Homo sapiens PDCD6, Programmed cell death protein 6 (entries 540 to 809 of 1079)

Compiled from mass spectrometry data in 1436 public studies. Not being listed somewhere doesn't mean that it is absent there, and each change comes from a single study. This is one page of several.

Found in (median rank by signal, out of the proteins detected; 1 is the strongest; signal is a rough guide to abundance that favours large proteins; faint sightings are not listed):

- follicular fluid; no. 670 of 980 (1 study)
- RKO cells; no. 1600 of 5900 (7 studies, 1100 to 4400)
- trophoblast stem cells; no. 1500 of 5200 (2 studies, 1300 to 1800)
- intracellular in epithelial cells (Pseudomonas aeruginosa with Homo sapiens); no. 1400 of 4200 (1 study)
- SK-BR-3 cells; no. 1600 of 5600 (3 studies, 630 to 1700)
- iPSC-derived midbrain progenitor cells; no. 1800 of 6700 (1 study)
- thyroid; no. 980 of 2000 (2 studies, 900 to 1100)
- 92-1 cells; no. 1200 of 2900 (1 study)
- OCI-AML5 cells; no. 1700 of 5900 (1 study)
- lung airway cells; no. 840 of 1500 (1 study)
- blood platelets; no. 1100 of 2600 (4 studies, 810 to 1500)
- HEL cells; no. 1600 of 5500 (1 study)
- cortical plate; no. 1100 of 2600 (1 study)
- CCRF-CEM cells; no. 1300 of 3600 (1 study)
- iPSC-derived neural stem cells (Homo sapiens with Zika virus); no. 840 of 1500 (1 study)
- monocyte-derived mature dendritic cells; no. 1400 of 3900 (1 study)
- SIG-M5 cells; no. 1700 of 5800 (1 study)
- dermal microvascular endothelial cells; no. 1800 of 6700 (2 studies, 570 to 3000)
- Huh7 cells (Homo sapiens with Zika virus); no. 930 of 1800 (1 study)
- foreskin fibroblasts; no. 1200 of 3000 (3 studies, 1000 to 3500)
- 293T cells; no. 1600 of 5400 (2 studies)
- adipocytes; no. 1300 of 3700 (2 studies, 1300 to 1400)
- exocrine pancreas parenchyma; no. 1100 of 2500 (1 study)
- ileal surface epithelium; no. 720 of 1100 (1 study)
- SF188 cells; no. 1200 of 2800 (1 study)
- lung; no. 1300 of 3200 (8 studies, middle half 860 to 1400)
- U1 cells (Homo sapiens with Human immunodeficiency virus 1); no. 1800 of 6400 (1 study)
- placental villi (Homo sapiens with Zika virus); no. 1300 of 3200 (1 study)
- NUGC cells; no. 1100 of 2200 (1 study)
- Huh7 xenograft tumor (Homo sapiens with Mus musculus); no. 1500 of 4400 (1 study)
- ventricular zone; no. 1100 of 2600 (1 study)
- left atrial appendage; no. 1000 of 2200 (1 study)
- mature monocyte-derived dendritic cells (Homo sapiens with human herpesvirus 2); no. 1400 of 3800 (1 study)
- liver; no. 1500 of 4700 (19 studies, middle half 1100 to 2000)
- dorsolateral prefrontal cortex; no. 1200 of 2800 (1 study)
- iPS cells; no. 1400 of 3800 (4 studies, 1200 to 1600)
- SKOV3-IP1 cells; no. 1800 of 6300 (1 study)
- monocyte-derived mature dendritic cells (Homo sapiens with Human alphaherpesvirus 2); no. 1400 of 3900 (1 study)
- UMRC-2 cells; no. 1100 of 2400 (1 study)
- liver spheroids; no. 1400 of 3700 (2 studies, 1000 to 1700)
- MNT-1 cells; no. 1700 of 5800 (2 studies, 1400 to 2000)
- tumor interstitial fluid; no. 1100 of 2200 (1 study)
- monocyte-derived mature dendritic cells (Homo sapiens with Human alphaherpesvirus 1); no. 1400 of 3900 (1 study)
- coronary artery endothelial cells; no. 1400 of 3900 (4 studies, 1000 to 1500)
- iPSC-derived neural stem cells; no. 880 of 1500 (1 study)
- cartilage chondrocytes; no. 1300 of 3100 (1 study)
- UPMD2 cells; no. 1300 of 3200 (1 study)
- fibroblasts; no. 1700 of 5700 (6 studies, 650 to 4200)
- premotor cortex; no. 1400 of 3700 (1 study)
- NUGC-4 cells; no. 1100 of 2300 (1 study)
- neural stem cell spheroids; no. 1200 of 2600 (1 study)
- SQ20B cells; no. 1300 of 3200 (1 study)
- heart; no. 1500 of 4300 (2 studies)
- hESC-derived organoids; no. 1900 of 7200 (1 study)
- dental pulp stem cells; no. 1500 of 4400 (1 study)
- anterior lens capsule; no. 1700 of 5500 (1 study)
- Caki-1 cells; no. 1100 of 2200 (3 studies, 830 to 1300)
- MRC-5 cells; no. 1600 of 4700 (2 studies, 980 to 2200)
- mature monocyte-derived dendritic cells (Homo sapiens with human herpesvirus 1); no. 1400 of 3800 (1 study)
- RCC4 cells; no. 1800 of 6300 (1 study)
- granulosa cells; no. 1400 of 4000 (4 studies, 1100 to 1900)
- tubulointerstitium; no. 820 of 1300 (1 study)
- prostate; no. 1200 of 2500 (3 studies, 1000 to 1200)
- glomerulus; no. 980 of 1800 (5 studies, 460 to 1800)
- cultured cancer cells; no. 2100 of 8300 (1 study)
- Expi293F cells; no. 1300 of 3400 (1 study)
- tumor pericytes; no. 1700 of 5600 (1 study)
- iPSC-derived cardiac cells; no. 1900 of 6800 (1 study)
- skin mast cells; no. 1200 of 2900 (1 study)
- KG-1 cells; no. 1800 of 6000 (1 study)
- cultured breast cell line; no. 1900 of 6900 (1 study)
- right atrial appendage; no. 1500 of 3900 (1 study)
- Huh7 cells (Homo sapiens with Poliovirus); no. 980 of 1800 (1 study)
- MDA-MB-231 cells; no. 1600 of 4500 (35 studies, middle half 1100 to 2100)
- astrocytes; no. 1500 of 4000 (3 studies, 1100 to 1800)
- ACHN cells; no. 1400 of 3400 (1 study)
- U2OS cells; no. 1600 of 5000 (19 studies, middle half 1300 to 2100)
- brainstem; no. 1500 of 4000 (1 study)
- NT2-D1 cells; no. 1600 of 4800 (1 study)
- NCI-H929 cells; no. 2200 of 8500 (1 study)
- KG-1a cells; no. 1800 of 6000 (1 study)
- HepAD38 cells; no. 1500 of 4400 (1 study)
- mesenchymal stem cells; no. 1700 of 5100 (4 studies, 700 to 4100)
- adipose tissue mast cells; no. 1300 of 3000 (1 study)
- osteosarcoma cells; no. 2000 of 7100 (1 study)
- RS4;11 cells; no. 1800 of 5800 (1 study)
- HFF-1 cells; no. 1600 of 4700 (4 studies, 560 to 1800)
- monocytes; no. 1300 of 3000 (3 studies, 1100 to 2400)
- kidney cortex; no. 1600 of 4600 (2 studies, 1600 to 1700)
- ECRF24 cells; no. 1400 of 3300 (1 study)
- embryonic stem cells; no. 2000 of 7100 (6 studies, 1600 to 4500)
- UPMM3 cells; no. 1300 of 3200 (1 study)
- U937 cells; no. 1700 of 5400 (6 studies, 150 to 3100)
- SD-1 cells; no. 1800 of 5700 (1 study)
- Caki-2 cells; no. 1400 of 3300 (1 study)
- AGS cells; no. 1700 of 5300 (3 studies, 1200 to 2100)
- WM239A cells; no. 2000 of 7200 (1 study)
- HFE145 cells; no. 1200 of 2400 (1 study)
- VL-17A cells; no. 1900 of 6100 (1 study)
- HEK293T cells (Homo sapiens with Severe acute respiratory syndrome coronavirus 2); no. 1700 of 5200 (1 study)
- HFFF-TERT fibroblasts (Homo sapiens with human cytomegalovirus); no. 1800 of 5800 (1 study)
- iPSC-derived neural cells; no. 2200 of 8300 (1 study)
- spleen; no. 1400 of 3200 (1 study)
- endometrial stromal cells; no. 860 of 1300 (1 study)
- NCI-H23 cells; no. 1900 of 6100 (2 studies, 1800 to 2000)
- BT-549 cells; no. 1900 of 5900 (4 studies, 1100 to 2900)
- OE19 cells; no. 1400 of 3200 (1 study)
- endometrium; no. 1500 of 4000 (1 study)
- HSC-6 cells; no. 1400 of 3200 (1 study)
- bone marrow stromal stem cells; no. 1500 of 3700 (1 study)
- intervertebral disc (Homo sapiens with Mycobacterium tuberculosis); no. 900 of 1400 (1 study)
- SEM cells; no. 2200 of 8100 (1 study)
- iPSC-derived neuronal cells; no. 2100 of 7600 (1 study)
- heart left ventricle; no. 1800 of 5500 (3 studies, 1400 to 2400)
- differentiated SH-SY5Y cells; no. 900 of 1300 (1 study)
- iPSC-derived cardiomyocyte differentiation culture; no. 1600 of 4400 (1 study)
- Huh7 cells (Homo sapiens with MERS coronavirus); no. 2100 of 6900 (1 study)
- RC-K8 cells; no. 2200 of 7800 (1 study)
- SK-OV-3 cells; no. 1600 of 3900 (5 studies, 1000 to 2200)
- JSQ-3 cells; no. 1400 of 3300 (1 study)
- differentiated neural progenitor cells; no. 1900 of 5900 (1 study)
- MM6 cells; no. 1900 of 5900 (1 study)
- Hs 578T cells; no. 1900 of 5600 (2 studies, 1400 to 2400)
- IMR-32 cells; no. 1400 of 3200 (1 study)
- HFF-1 cells (Homo sapiens with Human betaherpesvirus 5); no. 1800 of 5100 (1 study)
- alveolar type 2 epithelial cells; no. 1300 of 2600 (1 study)
- bone marrow reticulocytes; no. 1100 of 1700 (1 study)
- A673 cells; no. 1900 of 5900 (2 studies, 1600 to 2300)
- BPH1 cells; no. 1000 of 1600 (1 study)
- lymphoblastoid cells; no. 1500 of 3600 (2 studies, 1400 to 1700)
- ascending colon; no. 1200 of 2300 (1 study)
- left ventricle; no. 1800 of 5000 (5 studies, 1300 to 2600)
- neuroepithelial stem cells; no. 1500 of 3200 (1 study)
- GSC456 glioblastoma stem cells; no. 2100 of 7000 (1 study)
- ovarian carcinoma; no. 1700 of 4400 (1 study)
- air-liquid interface bronchial epithelial cultures (Homo sapiens with Rhinovirus C); no. 1100 of 1900 (1 study)
- intervertebral disc; no. 960 of 1400 (1 study)
- liver sinusoidal endothelial cells; no. 2100 of 6800 (1 study)
- iPSC-derived cardioids; no. 1700 of 4600 (1 study)
- iPSC-derived astrocytes (Homo sapiens with JC polyomavirus); no. 2200 of 7600 (1 study)
- D283 Med cells; no. 2500 of 9600 (1 study)
- pluripotent stem cell-derived neurons; no. 1600 of 4100 (1 study)
- N/TERT-1 keratinocytes; no. 2100 of 6900 (1 study)
- right ventricle myocardium; no. 1300 of 2600 (1 study)
- 2102Ep cells; no. 1500 of 3200 (1 study)
- imBMEP-A cells; no. 1500 of 3500 (1 study)
- bone marrow stromal cells; no. 1400 of 2800 (2 studies, 1000 to 1700)
- hTERT-BJ-5ta fibroblasts; no. 1300 of 2300 (1 study)
- kidney tubulointerstitium; no. 2200 of 6800 (1 study)
- activated CD4+ T cells; no. 1500 of 3400 (1 study)
- sperm; no. 1800 of 4500 (6 studies, 310 to 2500)
- endothelial cells; no. 1400 of 2700 (2 studies, 610 to 2100)
- uterine fluid; no. 1300 of 2400 (1 study)
- LX-2 cells; no. 2300 of 7300 (2 studies, 840 to 3700)
- MRC-5 cells (Homo sapiens with Simian adenovirus Y25 with Severe acute respiratory syndrome coronavirus 2); no. 2100 of 5900 (1 study)
- TIG-3 cells; no. 2200 of 6700 (1 study)
- glioma stem cells; no. 2200 of 7000 (3 studies, 1600 to 2700)
- CD8+ CAR-T cells; no. 2100 of 6400 (1 study)
- SiHa cells (Homo sapiens with Human papillomavirus type 16); no. 1700 of 3900 (1 study)
- internal thoracic artery endothelial cells; no. 1500 of 3000 (1 study)
- H1688 cells; no. 1200 of 2200 (1 study)
- Flp-In T-REx 293 cells; no. 2400 of 8300 (1 study)
- Caco-2 cells; no. 1900 of 4900 (6 studies, 950 to 2800)
- iPSC-derived macrophages; no. 1800 of 4500 (4 studies, 980 to 3100)
- A549 cells (Homo sapiens with Human adenovirus C serotype 5); no. 2000 of 5600 (1 study)
- Huh7 cells (Homo sapiens with SARS coronavirus); no. 2200 of 6500 (1 study)
- HFF-1 cells (Homo sapiens with Monkeypox virus); no. 1500 of 3000 (1 study)
- visceral adipose tissue; no. 1300 of 2400 (2 studies, 980 to 1700)
- KMS-34 cells; no. 1900 of 4700 (1 study)
- Mono-Mac-6 cells; no. 2100 of 6000 (1 study)
- SW1710 cells; no. 1400 of 2500 (1 study)
- muscle-tendon tissue; no. 1500 of 3000 (1 study)
- anus; no. 1400 of 2600 (1 study)
- fibroblastic foci; no. 1200 of 2000 (2 studies, 680 to 1800)
- skeletal muscle; no. 1700 of 3700 (6 studies, 1400 to 3500)
- ileum; no. 1700 of 3500 (1 study)
- testis; no. 2100 of 5700 (1 study)
- bronchoalveolar lavage fluid; no. 1600 of 3300 (2 studies, 1100 to 2100)
- gingival fibroblasts (Homo sapiens with Human alphaherpesvirus 1); no. 2000 of 5200 (1 study)
- melanoma tumor; no. 1500 of 2700 (1 study)
- hepatic stellate cells; no. 2300 of 6400 (1 study)
- hepatocyte spheroids; no. 1600 of 3200 (3 studies, 1300 to 2200)
- 1411H cells; no. 1300 of 2100 (1 study)
- synovial membrane; no. 2400 of 7000 (1 study)
- MOLT-4 cells; no. 2100 of 5600 (2 studies, 2000 to 2300)
- OCI-Ly1 cells; no. 2600 of 7900 (1 study)
- naive pluripotent stem cells; no. 1900 of 4300 (1 study)
- SET-2 cells; no. 2200 of 5900 (1 study)
- MCF7-TR cells; no. 1600 of 3100 (1 study)
- HBLAK cells; no. 1400 of 2400 (1 study)
- SK-N-BE(2) cells (Homo sapiens with Human alphaherpesvirus 3); no. 2200 of 5600 (1 study)
- sonicate fluid; no. 1500 of 2700 (1 study)
- skeletal muscle fibers; no. 1700 of 3200 (1 study)
- WI-38 cells; no. 1500 of 2500 (1 study)
- HEL92.1.7 cells; no. 2300 of 5800 (1 study)
- monocyte-derived dendritic cells; no. 1400 of 2100 (1 study)
- glioblastoma stem cells; no. 1700 of 3400 (1 study)
- H9 embryonic stem cells; no. 2000 of 4600 (1 study)
- KM12 cells; no. 2400 of 6700 (1 study)
- stem cell-derived cardiomyocyte aggregates; no. 1900 of 4000 (1 study)
- hematopoietic stem cells; no. 1800 of 3500 (1 study)
- osteoblasts; no. 2500 of 7100 (1 study)
- PC-3 and PC-3M cells; no. 1600 of 2600 (1 study)
- SU.86.86 cells; no. 2700 of 7900 (1 study)
- WM-266-4 cells; no. 1500 of 2500 (1 study)
- urothelial tumor cells; no. 1900 of 3700 (1 study)
- SNU-C5 cells (Homo sapiens with Escherichia coli); no. 3000 of 9100 (1 study)
- cancer cell lines; no. 2600 of 6900 (2 studies, 1500 to 3800)
- temporal cortex; no. 2200 of 4800 (2 studies, 1900 to 2500)
- hepatocytes; no. 2000 of 4100 (7 studies, 1200 to 3000)
- NCH82 cells; no. 1600 of 2600 (1 study)
- 3D bone model; no. 1800 of 3300 (1 study)
- fibroblasts (Homo sapiens with Human betaherpesvirus 5); no. 2600 of 6900 (1 study)
- OKF6/TERT1 cells; no. 2000 of 4100 (1 study)
- NALM-6 cells; no. 2900 of 8100 (1 study)
- LS174T cells; no. 2200 of 4700 (2 studies, 1100 to 3300)
- U251 cells; no. 2400 of 5400 (3 studies, 2000 to 3600)
- IGROV1 cells; no. 2300 of 5200 (1 study)
- HFFF2 cells; no. 2600 of 6700 (1 study)
- HFFF2 cells (Homo sapiens with Human betaherpesvirus 5); no. 2700 of 6800 (1 study)
- giant cell tumor of bone cells; no. 2700 of 7000 (1 study)
- Huh7 cells (Homo sapiens with Severe acute respiratory syndrome coronavirus 2); no. 2500 of 5900 (2 studies, 2200 to 2900)
- A1847 cells; no. 2200 of 4400 (1 study)
- kidney tubules; no. 2300 of 5000 (1 study)
- urothelial tumoroids; no. 2100 of 3800 (1 study)
- iPSC-derived astrocytes; no. 2800 of 6800 (3 studies, 1000 to 2800)
- motor cortex; no. 1900 of 3000 (1 study)
- cardiac microtissue; no. 1900 of 3300 (1 study)
- SaOS-2 cells; no. 2500 of 5400 (2 studies, 350 to 4700)
- SNU-C5 cells; no. 3100 of 8000 (1 study)
- OMM2.3 cells; no. 2000 of 3300 (1 study)
- BeWo b30 cells; no. 2200 of 4000 (1 study)
- iPSC-derived retinal pigment epithelium; no. 3000 of 7600 (1 study)
- trophectoderm stem cells; no. 1900 of 3000 (1 study)
- HCCLM3 cells; no. 2700 of 5800 (1 study)
- mesangial cells; no. 2900 of 6800 (1 study)
- A549 cells (Homo sapiens with Simian adenovirus Y25 with Severe acute respiratory syndrome coronavirus 2); no. 2800 of 6400 (1 study)
- luminal progenitor cells; no. 2700 of 5800 (1 study)
- renal proximal tubular epithelial cells (Homo sapiens with BK polyomavirus); no. 3100 of 7500 (1 study)
- T2 cells; no. 2500 of 4700 (1 study)
- THP-1 macrophages (Homo sapiens with Vaccinia virus); no. 3100 of 7200 (1 study)
- glioblastoma tumor; no. 2000 of 3100 (1 study)
- renal proximal tubular epithelial cells; no. 3200 of 7500 (1 study)
- 2-cell embryo; no. 2900 of 6100 (1 study)
- KM12SM cells; no. 3000 of 6700 (1 study)
- frontal lobe; no. 2000 of 3000 (1 study)
- B cells; no. 2600 of 4900 (2 studies, 700 to 4500)
- telencephalic organoids; no. 2900 of 5900 (1 study)
- SW480 and SW620 cells; no. 2300 of 3700 (1 study)
- HK-2 cells; no. 2600 of 4600 (2 studies, 2300 to 2800)
- right atrium; no. 2800 of 5200 (2 studies, 2500 to 3100)
- MDA-MB-231-LM2 cells; no. 2900 of 5600 (1 study)
- urothelial cells; no. 3400 of 7500 (1 study)
- prefrontal cortex; no. 3700 of 8500 (1 study)
- honeycomb cyst airway; no. 2400 of 3500 (1 study)
- urothelial cells (Homo sapiens with BK polyomavirus); no. 3400 of 7500 (1 study)
- left atrium; no. 3000 of 5300 (1 study)
- pancreatic neuroendocrine neoplasm; no. 3400 of 7000 (1 study)
- 1BR3-hTERT cells; no. 3600 of 7400 (1 study)
- Hep3B2.1-7 cells; no. 3400 of 6600 (1 study)
- LNCaP AI cells; no. 3400 of 6700 (1 study)
- nasal mucosa; no. 2700 of 4000 (1 study)
- SNU-423 cells; no. 3500 of 6600 (1 study)
- ovarian clear cell carcinoma cells; no. 3400 of 6100 (1 study)
- metastatic pancreatic ductal adenocarcinoma tumor; no. 3600 of 7000 (1 study)
- MAST109 cells; no. 4100 of 8700 (1 study)
- Mast97 cells; no. 4100 of 8700 (1 study)
- MCF7 and T47D cells; no. 3800 of 7400 (1 study)
- HFFF-TERT fibroblasts; no. 3600 of 6900 (2 studies, 2800 to 4500)
- KCNR cells; no. 4100 of 8700 (1 study)